== Human monocyte-derived macrophages: M2c (M-CSF, IL-10) versus M1 (GM-CSF, LPS/IFN-γ) proteome ==

Blood CD14-positive monocytes from the same donors were matured into macrophages. One set received M-CSF followed by IL-10 for two days (M2c), and the other received GM-CSF followed by LPS and interferon-gamma (M1). IL-10 acts through STAT3 to dampen inflammation and induce scavenging receptors such as CD163.

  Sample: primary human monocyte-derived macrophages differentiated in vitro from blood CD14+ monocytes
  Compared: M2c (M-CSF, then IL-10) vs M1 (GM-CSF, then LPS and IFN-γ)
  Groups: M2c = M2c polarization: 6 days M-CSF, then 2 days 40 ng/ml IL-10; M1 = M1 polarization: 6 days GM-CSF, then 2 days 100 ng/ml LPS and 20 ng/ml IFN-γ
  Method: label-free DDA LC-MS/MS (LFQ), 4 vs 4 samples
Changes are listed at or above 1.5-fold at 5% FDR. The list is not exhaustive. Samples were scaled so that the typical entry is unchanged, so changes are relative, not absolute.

Of 2566 proteins tested, 155 were higher and 187 lower in “M2c” than in “M1”.

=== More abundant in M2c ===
  FUCA1, Tissue alpha-L-fucosidase — 430×, 3/3 agree
  STAB1, Stabilin-1 — 270×, 2/2 agree
  CD14, Monocyte differentiation antigen CD14 — 180×, 4/4 agree
  NPL, N-acetylneuraminate lyase — 51×, 4/4 agree
  CD163, Scavenger receptor cysteine-rich type 1 protein M130 — 46×, 3/3 agree
  GLUL, Glutamine synthetase — 27×, 4/4 agree
  RNASET2, Ribonuclease T2 — 26×, 2/2 agree
  ARSB, Arylsulfatase B — 20×, 3/3 agree
  HMOX1, Heme oxygenase 1 — 15×, 4/4 agree
  F13A1, Coagulation factor XIII A chain — 14×, 4/4 agree
  FCHO2, F-BAR domain only protein 2 — 14×, 3/3 agree
  WDR81, WD repeat-containing protein 81 — 13×, 3/3 agree
  FCGRT, IgG receptor FcRn large subunit p51 — 12×, 4/4 agree
  SERPINB2, Plasminogen activator inhibitor 2 — 12×, 3/3 agree
  CRYL1, Lambda-crystallin homolog — 10×, 3/3 agree
  MSR1, Macrophage scavenger receptor types I and II — 7.5×, 4/4 agree
  LRP1, Prolow-density lipoprotein receptor-related protein 1 — 6.8×, 4/4 agree
  LGMN, Legumain — 6.8×, 4/4 agree
  DAB2, Disabled homolog 2 — 6.5×, 4/4 agree
  HEXB, Beta-hexosaminidase subunit beta — 6.2×, 4/4 agree
  HEXA, Beta-hexosaminidase subunit alpha — 6.1×, 4/4 agree
  SNX18, Sorting nexin-18 — 6.1×, 2/2 agree
  PREX1, Phosphatidylinositol 3,4,5-trisphosphate-dependent Rac exchanger 1 protein — 6×, 4/4 agree
  ME1, NADP-dependent malic enzyme — 5.9×, 3/3 agree
  NLN, Neurolysin, mitochondrial — 5.4×, 4/4 agree
  ARHGAP4, Rho GTPase-activating protein 4 — 5.2×, 4/4 agree
  ALDH1A1, Aldehyde dehydrogenase 1A1 — 5.1×, 4/4 agree
  PCBD1, Pterin-4-alpha-carbinolamine dehydratase — 5×, 2/2 agree
  NAPRT, Nicotinate phosphoribosyltransferase — 4.7×, 4/4 agree
  CD36, Platelet glycoprotein 4 — 4.7×, 4/4 agree
  BLVRB, Flavin reductase (NADPH) — 4.7×, 4/4 agree
  HNMT, Histamine N-methyltransferase — 4.6×, 4/4 agree
  BROX, BRO1 domain-containing protein BROX — 4.5×, 2/2 agree
  ARHGAP18, Rho GTPase-activating protein 18 — 4.4×, 4/4 agree
  C5AR1, C5a anaphylatoxin chemotactic receptor 1 — 4.4×, 4/4 agree
  FTL, Ferritin light chain — 4.3×, 4/4 agree
  CPQ, Carboxypeptidase Q — 4.2×, 4/4 agree
  PTP4A2/PTP4A1, Protein tyrosine phosphatase type IVA 2 — 4.2×, 3/3 agree
  SGPL1, Sphingosine-1-phosphate lyase 1 — 4.1×, 4/4 agree
  GNPDA1, Glucosamine-6-phosphate deaminase 1 — 4.1×, 4/4 agree
  ITGAV, Integrin alpha-V — 4×, 4/4 agree
  TBC1D9B, TBC1 domain family member 9B — 3.8×, 4/4 agree
  ALOX5, Polyunsaturated fatty acid 5-lipoxygenase — 3.7×, 4/4 agree
  CTSA, Lysosomal protective protein — 3.7×, 4/4 agree
  LRRC25, Leucine-rich repeat-containing protein 25 — 3.6×, 4/4 agree
  CARS1, Cysteine--tRNA ligase, cytoplasmic — 3.6×, 4/4 agree
  ADA, Adenosine deaminase — 3.5×, 2/2 agree
  RENBP, N-acylglucosamine 2-epimerase — 3.5×, 4/4 agree
  PYGL, Glycogen phosphorylase, liver form — 3.5×, 4/4 agree
  NAGA, Alpha-N-acetylgalactosaminidase — 3.5×, 4/4 agree
  WDR91, WD repeat-containing protein 91 — 3.3×, 3/3 agree
  UAP1L1, UDP-N-acetylhexosamine pyrophosphorylase-like protein 1 — 3.3×, 4/4 agree
  ADH5, Alcohol dehydrogenase class-3 — 3.2×, 4/4 agree
  ANXA4, Annexin A4 — 3.2×, 4/4 agree
  CTSB, Cathepsin B — 3.2×, 4/4 agree
  FAH, Fumarylacetoacetase — 3.1×, 4/4 agree
  FYB1, FYN-binding protein 1 — 3.1×, 4/4 agree
  IKBKB, Inhibitor of nuclear factor kappa-B kinase subunit beta — 3×, 4/4 agree
  CD180, CD180 antigen — 3×, 4/4 agree
  SNX6, Sorting nexin-6 — 3×, 4/4 agree
  NCF4, Neutrophil cytosol factor 4 — 3×, 4/4 agree
  CTSC, Dipeptidyl peptidase 1 — 3×, 4/4 agree
  MPP1, 55 kDa erythrocyte membrane protein — 3×, 4/4 agree
  MAN2B1, Lysosomal alpha-mannosidase — 3×, 4/4 agree
  SERPINB8, Serpin B8 — 2.9×, 4/4 agree
  S100A8, Protein S100-A8 — 2.9×, 4/4 agree
  GGA1, ADP-ribosylation factor-binding protein GGA1 — 2.9×, 4/4 agree
  CPVL, Probable serine carboxypeptidase CPVL — 2.9×, 4/4 agree
  YWHAE, 14-3-3 protein epsilon — 2.8×, 4/4 agree
  GMPPB, Mannose-1-phosphate guanylyltransferase catalytic subunit beta — 2.8×, 4/4 agree
  WASHC2A, WASH complex subunit 2A — 2.7×, 3/3 agree
  IDH1, Isocitrate dehydrogenase [NADP] cytoplasmic — 2.7×, 4/4 agree
  AP2A2, AP-2 complex subunit alpha-2 — 2.7×, 4/4 agree
  ENG, Endoglin — 2.7×, 4/4 agree
  LILRB2, Leukocyte immunoglobulin-like receptor subfamily B member 2 — 2.7×, 4/4 agree
  BMP2K, BMP-2-inducible protein kinase — 2.7×, 4/4 agree
  GLB1, Beta-galactosidase — 2.6×, 4/4 agree
  BCAT1, Branched-chain-amino-acid aminotransferase, cytosolic — 2.6×, 4/4 agree
  CTSZ, Cathepsin Z — 2.6×, 4/4 agree
  LILRB1, Leukocyte immunoglobulin-like receptor subfamily B member 1 — 2.6×, 4/4 agree
  HS1BP3, HCLS1-binding protein 3 — 2.5×, 4/4 agree
  DYNLL1, Dynein light chain 1, cytoplasmic — 2.5×, 3/3 agree
  GBE1, 1,4-alpha-glucan-branching enzyme — 2.5×, 4/4 agree
  PARVG, Gamma-parvin — 2.5×, 4/4 agree
  SERPINB6, Serpin B6 — 2.5×, 4/4 agree
  VPS29, Vacuolar protein sorting-associated protein 29 — 2.5×, 4/4 agree
  CARM1, Histone-arginine methyltransferase CARM1 — 2.5×, 4/4 agree
  CTSS, Cathepsin S — 2.5×, 4/4 agree
  NCKAP1L, Nck-associated protein 1-like — 2.5×, 4/4 agree
  GIMAP1, GTPase IMAP family member 1 — 2.4×, 4/4 agree
  AKR1A1, Aldo-keto reductase family 1 member A1 — 2.4×, 4/4 agree
  TMT1A, Thiol S-methyltransferase TMT1A — 2.4×, 4/4 agree
  HPCAL1/HPCA, Hippocalcin-like protein 1 — 2.3×, 4/4 agree
  SMS, Spermine synthase — 2.3×, 4/4 agree
  ENO1, Alpha-enolase — 2.3×, 4/4 agree
  HEBP1, Heme-binding protein 1 — 2.3×, 4/4 agree
  TWF1, Twinfilin-1 — 2.2×, 4/4 agree
  APBB1IP, Amyloid beta A4 precursor protein-binding family B member 1-interacting protein — 2.2×, 4/4 agree
  ANXA1, Annexin A1 — 2.2×, 4/4 agree
  UBE2V1, Ubiquitin-conjugating enzyme E2 variant 1 — 2.2×, 4/4 agree
  USP9X, Ubiquitin carboxyl-terminal hydrolase 9X — 2.2×, 4/4 agree
  GAA, Lysosomal alpha-glucosidase — 2.2×, 4/4 agree
  DERA, Deoxyribose-phosphate aldolase — 2.2×, 4/4 agree
  PEPD, Xaa-Pro dipeptidase — 2.2×, 4/4 agree
  CCDC22, Coiled-coil domain-containing protein 22 — 2.2×, 4/4 agree
  AIF1, Allograft inflammatory factor 1 — 2.2×, 4/4 agree
  THEMIS2, Protein THEMIS2 — 2.1×, 4/4 agree
  TSN, Translin — 2.1×, 4/4 agree
  PSMB7, Proteasome subunit beta type-7 — 2.1×, 4/4 agree
  LAIR1, Leukocyte-associated immunoglobulin-like receptor 1 — 2.1×, 4/4 agree
  RAP2B, Ras-related protein Rap-2b — 2.1×, 4/4 agree
  DNM2, Dynamin-2 — 2.1×, 4/4 agree
  AHCYL1, S-adenosylhomocysteine hydrolase-like protein 1 — 2.1×, 4/4 agree
  WASHC5, WASH complex subunit 5 — 2.1×, 4/4 agree
  BST1, ADP-ribosyl cyclase/cyclic ADP-ribose hydrolase 2 — 2.1×, 4/4 agree
  GAPDH, Glyceraldehyde-3-phosphate dehydrogenase — 2.1×, 4/4 agree
  GLOD4, Glyoxalase domain-containing protein 4 — 2×, 4/4 agree
  PPT1, Palmitoyl-protein thioesterase 1 — 2×, 4/4 agree
  NAMPT, Nicotinamide phosphoribosyltransferase — 2×, 4/4 agree
  ADAM9, Disintegrin and metalloproteinase domain-containing protein 9 — 1.9×, 4/4 agree

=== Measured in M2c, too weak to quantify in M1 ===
  FCGR3A/FCGR3B, Low affinity immunoglobulin gamma Fc region receptor III-A — 4/4 replicates
  VSIG4, V-set and immunoglobulin domain-containing protein 4 — 4/4 replicates
  CD163L1, Scavenger receptor cysteine-rich type 1 protein M160 — 4/4 replicates
  LACC1, Purine nucleoside phosphorylase LACC1 — 4/4 replicates
  GALE, UDP-glucose 4-epimerase — 4/4 replicates
  MANBA, Beta-mannosidase — 4/4 replicates
  CSF1R, Macrophage colony-stimulating factor 1 receptor — 4/4 replicates
  PLXDC2, Plexin domain-containing protein 2 — 4/4 replicates
  ADAP2, Arf-GAP with dual PH domain-containing protein 2 — 4/4 replicates
  APPL2, DCC-interacting protein 13-beta — 4/4 replicates
  PLTP, Phospholipid transfer protein — 4/4 replicates
  GAS7, Growth arrest-specific protein 7 — 4/4 replicates
  GRAMD4, GRAM domain-containing protein 4 — 4/4 replicates
  MPEG1, Macrophage-expressed gene 1 protein — 4/4 replicates
  TMEM176B, Transmembrane protein 176B — 4/4 replicates
  SLCO2B1, Solute carrier organic anion transporter family member 2B1 — 4/4 replicates
  LANCL1, Glutathione S-transferase LANCL1 — 4/4 replicates
  SLC9A9, Sodium/hydrogen exchanger 9 — 4/4 replicates
  SLC7A8, Large neutral amino acids transporter small subunit 2 — 4/4 replicates
  LILRB5, Leukocyte immunoglobulin-like receptor subfamily B member 5 — 4/4 replicates
  TPCN1, Two pore channel protein 1 — 4/4 replicates
  PARP1, Poly [ADP-ribose] polymerase 1 — 4/4 replicates
  EMB, Embigin — 4/4 replicates
  ARHGAP26, Rho GTPase-activating protein 26 — 4/4 replicates
  SHMT1, Serine hydroxymethyltransferase, cytosolic — 4/4 replicates
  VPS28, Vacuolar protein sorting-associated protein 28 homolog — 4/4 replicates
  ALDH7A1, Alpha-aminoadipic semialdehyde dehydrogenase — 4/4 replicates
  PTGFRN, Prostaglandin F2 receptor negative regulator — 4/4 replicates
  QPRT, Nicotinate-nucleotide pyrophosphorylase [carboxylating] — 4/4 replicates
  TMEM106B, Transmembrane protein 106B — 4/4 replicates
  GGA3, ADP-ribosylation factor-binding protein GGA3 — 4/4 replicates
  AMDHD2, N-acetylglucosamine-6-phosphate deacetylase — 4/4 replicates
  MTMR6, Phosphatidylinositol-3,5-bisphosphate 3-phosphatase MTMR6 — 4/4 replicates
  DENND4B, DENN domain-containing protein 4B — 4/4 replicates
  THBD, Thrombomodulin — 4/4 replicates

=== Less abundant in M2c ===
  OAS3, 2'-5'-oligoadenylate synthase 3 — 110×, 4/4 agree
  HSD11B1, 11-beta-hydroxysteroid dehydrogenase 1 — 97×, 2/2 agree
  SLC27A3, Long-chain fatty acid transport protein 3 — 94×, 4/4 agree
  CD274, Programmed cell death 1 ligand 1 — 70×, 3/3 agree
  VWA8, von Willebrand factor A domain-containing protein 8 — 62×, 2/2 agree
  CD40, Tumor necrosis factor receptor superfamily member 5 — 54×, 4/4 agree
  ISG15, Ubiquitin-like protein ISG15 — 50×, 4/4 agree
  MX1, Interferon-induced GTP-binding protein Mx1 — 43×, 4/4 agree
  APOL2, Apolipoprotein L2 — 24×, 4/4 agree
  STX11, Syntaxin-11 — 24×, 4/4 agree
  CRYBG1, Beta/gamma crystallin domain-containing protein 1 — 21×, 4/4 agree
  PNPLA6, Patatin-like phospholipase domain-containing protein 6 — 21×, 3/3 agree
  NES, Nestin — 21×, 2/2 agree
  MX2, Interferon-induced GTP-binding protein Mx2 — 19×, 4/4 agree
  TAP2, Antigen peptide transporter 2 — 17×, 4/4 agree
  NFKB2, Nuclear factor NF-kappa-B p100 subunit — 17×, 4/4 agree
  GBP1, Guanylate-binding protein 1 — 16×, 4/4 agree
  AKAP13, A-kinase anchor protein 13 — 14×, 3/3 agree
  GLS, Glutaminase kidney isoform, mitochondrial — 14×, 3/3 agree
  TMSB4X, Thymosin beta-4 — 14×, 3/3 agree
  PNPT1, Polyribonucleotide nucleotidyltransferase 1, mitochondrial — 13×, 4/4 agree
  NMES1, Normal mucosa of esophagus-specific gene 1 protein — 13×, 4/4 agree
  TOR1B, Torsin-1B — 12×, 2/2 agree
  SOAT1, Sterol O-acyltransferase 1 — 12×, 4/4 agree
  TAP1, Antigen peptide transporter 1 — 11×, 4/4 agree
  RCN1, Reticulocalbin-1 — 11×, 4/4 agree
  PLAUR, Urokinase plasminogen activator surface receptor — 11×, 4/4 agree
  OAS2, 2'-5'-oligoadenylate synthase 2 — 11×, 4/4 agree
  SLC15A3, Solute carrier family 15 member 3 — 9.8×, 4/4 agree
  PPP1R18, Phostensin — 9×, 3/3 agree
  WARS1, Tryptophan--tRNA ligase, cytoplasmic — 8.6×, 4/4 agree
  AK4, Adenylate kinase 4, mitochondrial — 8.5×, 3/3 agree
  RASSF4, Ras association domain-containing protein 4 — 8.4×, 2/2 agree
  HLA-B, HLA class I histocompatibility antigen, B alpha chain — 8.4×, 2/2 agree
  PML, Protein PML — 7.9×, 4/4 agree
  KMO, Kynurenine 3-monooxygenase — 7.6×, 4/4 agree
  RFTN1, Raftlin — 7.3×, 4/4 agree
  FBP1, Fructose-1,6-bisphosphatase 1 — 7.1×, 4/4 agree
  TAPBP, Tapasin — 6.5×, 4/4 agree
  ICAM1, Intercellular adhesion molecule 1 — 6.3×, 4/4 agree
  G3BP2, Ras GTPase-activating protein-binding protein 2 — 6.3×, 4/4 agree
  MTHFD2, Bifunctional methylenetetrahydrofolate dehydrogenase/cyclohydrolase, mitochondrial — 6.2×, 2/2 agree
  SLC1A4, Neutral amino acid transporter A — 6×, 2/2 agree
  SAMSN1, SAM domain-containing protein SAMSN-1 — 5.9×, 3/3 agree
  TGM2, Protein-glutamine gamma-glutamyltransferase 2 — 5.7×, 4/4 agree
  CES1, Liver carboxylesterase 1 — 5.5×, 4/4 agree
  CHI3L1, Chitinase-3-like protein 1 — 5.4×, 2/2 agree
  TNFAIP2, Tumor necrosis factor alpha-induced protein 2 — 5.3×, 4/4 agree
  CD48, CD48 antigen — 5.3×, 4/4 agree
  CHP1, Calcineurin B homologous protein 1 — 5.2×, 4/4 agree
  DBI, Acyl-CoA-binding protein — 5.1×, 3/3 agree
  UBQLN2, Ubiquilin-2 — 5×, 2/2 agree
  ALCAM, CD166 antigen — 4.9×, 4/4 agree
  HLA-A, HLA class I histocompatibility antigen, A alpha chain — 4.8×, 4/4 agree
  HLA-C, HLA class I histocompatibility antigen, C alpha chain — 4.7×, 4/4 agree
  ALYREF, THO complex subunit 4 — 4.4×, 4/4 agree
  RTN1, Reticulon-1 — 4.2×, 4/4 agree
  MPC2, Mitochondrial pyruvate carrier 2 — 4.1×, 2/2 agree
  HLA-DRB1, HLA class II histocompatibility antigen, DRB1 beta chain — 4×, 4/4 agree
  ZC3HAV1, Zinc finger CCCH-type antiviral protein 1 — 4×, 4/4 agree
  SCAMP3, Secretory carrier-associated membrane protein 3 — 4×, 3/3 agree
  TSFM, Elongation factor Ts, mitochondrial — 4×, 4/4 agree
  HLA-DQB1, HLA class II histocompatibility antigen, DQ beta 1 chain — 4×, 4/4 agree
  RBMX, RNA-binding motif protein, X chromosome — 3.9×, 4/4 agree
  MYOF, Myoferlin — 3.9×, 4/4 agree
  RPS28, Small ribosomal subunit protein eS28 — 3.8×, 3/3 agree
  FGR, Tyrosine-protein kinase Fgr — 3.8×, 4/4 agree
  ITGAL, Integrin alpha-L — 3.7×, 4/4 agree
  TMPO, Lamina-associated polypeptide 2, isoforms beta/gamma — 3.7×, 4/4 agree
  AIFM2, Ferroptosis suppressor protein 1 — 3.7×, 3/3 agree
  DHCR24, Delta(24)-sterol reductase — 3.6×, 4/4 agree
  LITAF, Lipopolysaccharide-induced tumor necrosis factor-alpha factor — 3.6×, 4/4 agree
  ADAR, Double-stranded RNA-specific adenosine deaminase — 3.6×, 4/4 agree
  EBP, 3-beta-hydroxysteroid-Delta(8),Delta(7)-isomerase — 3.5×, 4/4 agree
  PEX14, Peroxisomal membrane protein PEX14 — 3.5×, 4/4 agree
  LSP1, Lymphocyte-specific protein 1 — 3.4×, 4/4 agree
  SOD2, Superoxide dismutase [Mn], mitochondrial — 3.4×, 4/4 agree
  GPD2, Glycerol-3-phosphate dehydrogenase, mitochondrial — 3.3×, 4/4 agree
  TOR1A, Torsin-1A — 3.3×, 3/3 agree
  GOLGA2, Golgin subfamily A member 2 — 3.2×, 4/4 agree
  NIBAN1, Protein Niban 1 — 3.2×, 4/4 agree
  NRP2, Neuropilin-2 — 3.2×, 3/3 agree
  SIRPA, Tyrosine-protein phosphatase non-receptor type substrate 1 — 3.2×, 4/4 agree
  HLA-DRA, HLA class II histocompatibility antigen, DR alpha chain — 3.2×, 4/4 agree
  TOMM22, Mitochondrial import receptor subunit TOM22 homolog — 3.2×, 4/4 agree
  HLA-DQA2, HLA class II histocompatibility antigen, DQ alpha 2 chain — 3.2×, 4/4 agree
  MTDH, Protein LYRIC — 3×, 4/4 agree
  ACOT1/ACOT2, Acyl-coenzyme A thioesterase 1 — 3×, 4/4 agree
  CKAP4, Cytoskeleton-associated protein 4 — 3×, 4/4 agree
  ADGRE5, Adhesion G protein-coupled receptor E5 — 3×, 4/4 agree
  IL4I1, L-amino-acid oxidase — 3×, 4/4 agree
  UNC93B1, Protein unc-93 homolog B1 — 3×, 4/4 agree
  APOBR, Apolipoprotein B receptor — 3×, 4/4 agree
  TRAP1, Heat shock protein 75 kDa, mitochondrial — 3×, 4/4 agree
  LILRB4, Leukocyte immunoglobulin-like receptor subfamily B member 4 — 2.9×, 4/4 agree
  NCF1, Neutrophil cytosol factor 1 — 2.9×, 4/4 agree
  HVCN1, Voltage-gated hydrogen channel 1 — 2.9×, 4/4 agree
  GBP2, Guanylate-binding protein 2 — 2.9×, 4/4 agree
  SQSTM1, Sequestosome-1 — 2.8×, 4/4 agree
  LSS, Lanosterol synthase — 2.8×, 4/4 agree
  ACSL4, Long-chain-fatty-acid--CoA ligase 4 — 2.8×, 4/4 agree
  EIF2AK2, Interferon-induced, double-stranded RNA-activated protein kinase — 2.8×, 3/3 agree
  RANBP2, E3 SUMO-protein ligase RanBP2 — 2.7×, 4/4 agree
  LNPK, Endoplasmic reticulum junction formation protein lunapark — 2.7×, 3/3 agree
  SQOR, Sulfide:quinone oxidoreductase, mitochondrial — 2.7×, 4/4 agree
  EVI2B, Protein EVI2B — 2.7×, 4/4 agree
  HNRNPU, Heterogeneous nuclear ribonucleoprotein U — 2.7×, 4/4 agree
  LGALS9, Galectin-9 — 2.7×, 4/4 agree
  STAT1, Signal transducer and activator of transcription 1-alpha/beta — 2.7×, 4/4 agree
  TOR1AIP2, Torsin-1A-interacting protein 2 — 2.7×, 4/4 agree
  DECR1, 2,4-dienoyl-CoA reductase [(3E)-enoyl-CoA-producing], mitochondrial — 2.7×, 4/4 agree
  SERPINH1, Serpin H1 — 2.7×, 4/4 agree
  ATP5MK, ATP synthase F(0) complex subunit k, mitochondrial — 2.7×, 4/4 agree
  IDH3B, Isocitrate dehydrogenase [NAD] subunit beta, mitochondrial — 2.6×, 4/4 agree
  EMD, Emerin — 2.6×, 4/4 agree
  PTPN1, Tyrosine-protein phosphatase non-receptor type 1 — 2.6×, 4/4 agree
  DERL1, Derlin-1 — 2.6×, 3/3 agree
  F11R, Junctional adhesion molecule A — 2.6×, 4/4 agree
  RALY, RNA-binding protein Raly — 2.6×, 4/4 agree
  CD44, CD44 antigen — 2.5×, 4/4 agree
  ESYT1, Extended synaptotagmin-1 — 2.5×, 4/4 agree
  TM9SF4, Transmembrane 9 superfamily member 4 — 2.4×, 4/4 agree
  FAM162A, Protein FAM162A — 2.4×, 4/4 agree
  SRSF4, Serine/arginine-rich splicing factor 4 — 2.4×, 4/4 agree
  LPCAT2, Lysophosphatidylcholine acyltransferase 2 — 2.4×, 4/4 agree
  ITGAM, Integrin alpha-M — 2.4×, 4/4 agree
  SEC61B, Protein transport protein Sec61 subunit beta — 2.4×, 4/4 agree
  H6PD, GDH/6PGL endoplasmic bifunctional protein — 2.3×, 4/4 agree
  CLIC4, Chloride intracellular channel protein 4 — 2.3×, 4/4 agree
  TBCA, Tubulin-specific chaperone A — 2.3×, 3/3 agree
  CYP2S1, Cytochrome P450 2S1 — 2.3×, 4/4 agree
  ACIN1, Apoptotic chromatin condensation inducer in the nucleus — 2.3×, 4/4 agree
  TMEM33, Transmembrane protein 33 — 2.3×, 4/4 agree
  NUP210, Nuclear pore membrane glycoprotein 210 — 2.3×, 4/4 agree
  PARP9, Protein mono-ADP-ribosyltransferase PARP9 — 2.3×, 4/4 agree
  ADPGK, ADP-dependent glucokinase — 2.2×, 4/4 agree
  ESYT2, Extended synaptotagmin-2 — 2.2×, 4/4 agree
  TOR4A, Torsin-4A — 2.2×, 4/4 agree
  TMCO1, Calcium load-activated calcium channel — 2.2×, 4/4 agree
  MATR3, Matrin-3 — 2.1×, 4/4 agree
  DLD, Dihydrolipoyl dehydrogenase, mitochondrial — 2.1×, 4/4 agree
  SRC, Proto-oncogene tyrosine-protein kinase Src — 2.1×, 4/4 agree
  TMX3, Protein disulfide-isomerase TMX3 — 2.1×, 4/4 agree
  LACTB, Serine beta-lactamase-like protein LACTB, mitochondrial — 2.1×, 4/4 agree
  TMEM43, Transmembrane protein 43 — 2.1×, 4/4 agree
  TMX1, Thioredoxin-related transmembrane protein 1 — 2×, 4/4 agree
  ITGA5, Integrin alpha-5 — 2×, 4/4 agree
  OGDH, 2-oxoglutarate dehydrogenase complex component E1 — 2×, 4/4 agree
  ABHD16A, Phosphatidylserine lipase ABHD16A — 1.9×, 4/4 agree
  ACTN1, Alpha-actinin-1 — 1.9×, 4/4 agree
  CYBA, Cytochrome b-245 light chain — 1.9×, 4/4 agree
  GLIPR2, Golgi-associated plant pathogenesis-related protein 1 — 1.9×, 4/4 agree

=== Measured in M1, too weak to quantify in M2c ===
  GBP5, Guanylate-binding protein 5 — 4/4 replicates
  ANKRD22, Ankyrin repeat domain-containing protein 22 — 4/4 replicates
  TRAF1, TNF receptor-associated factor 1 — 4/4 replicates
  IFIT3, Interferon-induced protein with tetratricopeptide repeats 3 — 4/4 replicates
  CD38, ADP-ribosyl cyclase/cyclic ADP-ribose hydrolase 1 — 4/4 replicates
  APOBEC3A/APOBEC3B, DNA dC->dU-editing enzyme APOBEC-3A — 4/4 replicates
  MARCKSL1, MARCKS-related protein — 4/4 replicates
  SLAMF7, SLAM family member 7 — 4/4 replicates
  NDRG2, Protein NDRG2 — 4/4 replicates
  BST2, Bone marrow stromal antigen 2 — 4/4 replicates
  CD1B, T-cell surface glycoprotein CD1b — 4/4 replicates
  IFIT2, Interferon-induced protein with tetratricopeptide repeats 2 — 4/4 replicates
  GRAMD1A, Protein Aster-A — 4/4 replicates
  CD86, T-lymphocyte activation antigen CD86 — 4/4 replicates
  ISG20, Interferon-stimulated gene 20 kDa protein — 4/4 replicates
  ACOD1, Cis-aconitate decarboxylase — 4/4 replicates
  SLC2A6, Solute carrier family 2, facilitated glucose transporter member 6 — 4/4 replicates
  ALAS1, 5-aminolevulinate synthase, non-specific, mitochondrial — 4/4 replicates
  VAMP5, Vesicle-associated membrane protein 5 — 4/4 replicates
  NT5C3A, Cytosolic 5'-nucleotidase 3A — 4/4 replicates
  OASL, 2'-5'-oligoadenylate synthase-like protein — 4/4 replicates
  ELOVL5, Very long chain fatty acid elongase 5 — 4/4 replicates
  FAM177A1, Protein FAM177A1 — 4/4 replicates
  IFIH1, Interferon-induced helicase C domain-containing protein 1 — 4/4 replicates
  YBX3, Y-box-binding protein 3 — 4/4 replicates
  SLAMF1, Signaling lymphocytic activation molecule — 4/4 replicates
  IFIT1, Antiviral innate immune response effector IFIT1 — 4/4 replicates
  LGALS3BP, Galectin-3-binding protein — 4/4 replicates
  FAS, Tumor necrosis factor receptor superfamily member 6 — 4/4 replicates
  APOL3, Apolipoprotein L3 — 4/4 replicates
  TP53I11, Tumor protein p53-inducible protein 11 — 4/4 replicates
  SP110, Sp110 nuclear body protein — 4/4 replicates
  XIRP1, Xin actin-binding repeat-containing protein 1 — 4/4 replicates
  GCH1, GTP cyclohydrolase 1 — 4/4 replicates
  HLA-F, HLA class I histocompatibility antigen, alpha chain F — 4/4 replicates

The IL-10 marker CD163 rises strongly in M2c cells, along with CD14, VSIG4, the M-CSF receptor CSF1R, heme oxygenase 1 and lysosomal enzymes. M1 cells retain interferon-stimulated proteins, PD-L1 (CD274), CD40 and TRAF1. Part of the contrast reflects the different maturation growth factors (M-CSF versus GM-CSF), not IL-10 alone.